## AAE20 (Benzoate--CoA ligase, peroxisomal), Arabidopsis thaliana

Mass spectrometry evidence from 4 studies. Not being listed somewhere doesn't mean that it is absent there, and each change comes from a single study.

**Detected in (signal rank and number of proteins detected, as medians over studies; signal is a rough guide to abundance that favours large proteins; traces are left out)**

* seed: no. 470 of 4400 (2 studies, 340 to 600)
* dry seed: no. 590 of 2800 (1 study)

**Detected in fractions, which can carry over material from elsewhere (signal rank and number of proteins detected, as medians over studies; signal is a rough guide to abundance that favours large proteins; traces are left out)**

* seed, polysomes: no. 1100 of 5300 (1 study)
* seed, monosomes: no. 1400 of 6300 (1 study)

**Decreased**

* seeds of Arabidopsis thaliana accession Col-0 | imbibed (48 h) vs after-ripened seeds, monosomal fraction | 3.4-fold (n=3)
* seeds of Arabidopsis thaliana accession Cvi-0 | imbibed (48 h) vs after-ripened seeds, monosomal fraction | 3-fold (n=3)